Proteins captured by anti-phospho-Ser65-ubiquitin immunoprecipitation from human Alzheimer's disease frontal cortex

Ubiquitin phosphorylated at serine 65 is made by the kinase PINK1, mainly as a mitochondrial stress signal, and it builds up in Alzheimer's disease brain along with tau pathology. Frontal cortex homogenates from Alzheimer's disease patients were denatured with SDS and heat, then immunoprecipitated with a biotinylated antibody against phospho-Ser65 ubiquitin. The same lysates were also immunoprecipitated with a matched biotinylated rabbit IgG, and the captured proteins were identified by LC-MS/MS. Denaturation strips away most non-covalent partners, so enriched proteins are expected to be largely those carrying the modification themselves.

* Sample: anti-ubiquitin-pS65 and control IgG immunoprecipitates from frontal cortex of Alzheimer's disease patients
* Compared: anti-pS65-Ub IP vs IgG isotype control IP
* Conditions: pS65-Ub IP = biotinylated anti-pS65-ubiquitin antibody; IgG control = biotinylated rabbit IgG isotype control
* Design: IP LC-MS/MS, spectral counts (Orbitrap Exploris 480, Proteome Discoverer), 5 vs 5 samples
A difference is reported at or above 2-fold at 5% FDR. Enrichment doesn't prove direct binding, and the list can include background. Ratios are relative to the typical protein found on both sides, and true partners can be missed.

Of 1086 proteins compared, 56 were enriched.

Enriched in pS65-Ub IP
* HNRNPL, Heterogeneous nuclear ribonucleoprotein L [32-fold, 5/5 agree]
* BSN, Protein bassoon [32-fold, 5/5 agree]
* SRSF1, Serine/arginine-rich splicing factor 1 [32-fold, 5/5 agree]
* HNRNPR, Heterogeneous nuclear ribonucleoprotein R [22-fold, 5/5 agree]
* RBMX, RNA-binding motif protein, X chromosome [21-fold, 5/5 agree]
* TRA2B, Transformer-2 protein homolog beta [19-fold, 5/5 agree]
* SNRNP70, U1 small nuclear ribonucleoprotein 70 kDa [17-fold, 5/5 agree]
* ANK2, Ankyrin-2 [16-fold, 5/5 agree]
* SRSF7, Serine/arginine-rich splicing factor 7 [14-fold, 5/5 agree]
* TRA2A, Transformer-2 protein homolog alpha [13-fold, 5/5 agree]
* PABPC1, Polyadenylate-binding protein 1 [12-fold, 5/5 agree]
* MAP1B, Microtubule-associated protein 1B [9.5-fold, 5/5 agree]
* HNRNPK, Heterogeneous nuclear ribonucleoprotein K [8.8-fold, 5/5 agree]
* MAPT, Microtubule-associated protein tau [7.9-fold, 5/5 agree]
* RPS8, Small ribosomal subunit protein eS8 [7.4-fold, 5/5 agree]
* STX1B, Syntaxin-1B [7.4-fold, 5/5 agree]
* HNRNPUL2, Heterogeneous nuclear ribonucleoprotein U-like protein 2 [7.4-fold, 5/5 agree]
* FARP1, FERM, ARHGEF and pleckstrin domain-containing protein 1 [7.3-fold, 5/5 agree]
* HNRNPU, Heterogeneous nuclear ribonucleoprotein U [7.1-fold, 5/5 agree]
* SPTBN1, Spectrin beta chain, non-erythrocytic 1 [6.9-fold, 5/5 agree]
* U2AF2, Splicing factor U2AF 65 kDa subunit [6-fold, 5/5 agree]
* MACROH2A2, Core histone macro-H2A.2 [5.7-fold, 5/5 agree]
* RPS6, Small ribosomal subunit protein eS6 [5.4-fold, 5/5 agree]
* HNRNPA3, Heterogeneous nuclear ribonucleoprotein A3 [5.2-fold, 5/5 agree]
* SRSF3, Serine/arginine-rich splicing factor 3 [5.2-fold, 5/5 agree]
* RPL6, Large ribosomal subunit protein eL6 [5.2-fold, 5/5 agree]
* TUBB4B, Tubulin beta-4B chain [4.2-fold, 5/5 agree]
* HNRNPC, Heterogeneous nuclear ribonucleoproteins C1/C2 [4.2-fold, 5/5 agree]
* FTH1, Ferritin heavy chain [4.2-fold, 5/5 agree]
* H1-10, Histone H1.10 [4.1-fold, 5/5 agree]
* CAMK2G, Calcium/calmodulin-dependent protein kinase type II subunit gamma [4-fold, 5/5 agree]
* MACROH2A1, Core histone macro-H2A.1 [3.8-fold, 5/5 agree]
* SNRPD1, Small nuclear ribonucleoprotein Sm D1 [2.9-fold, 5/5 agree]

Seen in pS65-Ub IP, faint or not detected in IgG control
* CAMK2D, Calcium/calmodulin-dependent protein kinase type II subunit delta [5/5 replicates]
* THRAP3, Thyroid hormone receptor-associated protein 3 [5/5 replicates]
* BCLAF1, Bcl-2-associated transcription factor 1 [5/5 replicates]
* SRSF4, Serine/arginine-rich splicing factor 4 [5/5 replicates]
* ACIN1, Apoptotic chromatin condensation inducer in the nucleus [5/5 replicates]
* SRSF10, Serine/arginine-rich splicing factor 10 [5/5 replicates]
* RBM39, RNA-binding protein 39 [4/5 replicates]
* ZC3H13, Zinc finger CCCH domain-containing protein 13 [5/5 replicates]
* FBL, rRNA 2'-O-methyltransferase fibrillarin [5/5 replicates]
* SAFB, Scaffold attachment factor B1 [5/5 replicates]
* SRSF2, Serine/arginine-rich splicing factor 2 [5/5 replicates]
* RNPS1, RNA-binding protein with serine-rich domain 1 [5/5 replicates]
* SAP18, Histone deacetylase complex subunit SAP18 [5/5 replicates]
* CCDC177, Coiled-coil domain-containing protein 177 [5/5 replicates]
* ILF3, Interleukin enhancer-binding factor 3 [5/5 replicates]
* RBM25, RNA-binding protein 25 [5/5 replicates]
* RBMXL1, RNA binding motif protein, X-linked-like-1 [5/5 replicates]
* ARHGEF6, Rho guanine nucleotide exchange factor 6 [5/5 replicates]
* SRSF6, Serine/arginine-rich splicing factor 6 [5/5 replicates]
* SAFB2, Scaffold attachment factor B2 [5/5 replicates]
* SH3PXD2B, SH3 and PX domain-containing protein 2B [5/5 replicates]
* SRRM1, Serine/arginine repetitive matrix protein 1 [5/5 replicates]
* PRPF40A, Pre-mRNA-processing factor 40 homolog A [5/5 replicates]

Many of the most enriched proteins are RNA-processing factors: SR splicing factors (SRSF1, SRSF2, SRSF3, SRSF4, SRSF6, SRSF7, SRSF10, TRA2A and TRA2B), hnRNPs, U1 snRNP 70K and U2AF2. Similar splicing proteins are known to co-aggregate with tau in Alzheimer's disease. Tau (MAPT) is enriched about eightfold, alongside other neuronal cytoskeletal and synaptic proteins such as MAP1B, ankyrin-2, bassoon and syntaxin-1B, although cross-reaction of the antibody with heavily phosphorylated serine-rich proteins cannot be ruled out.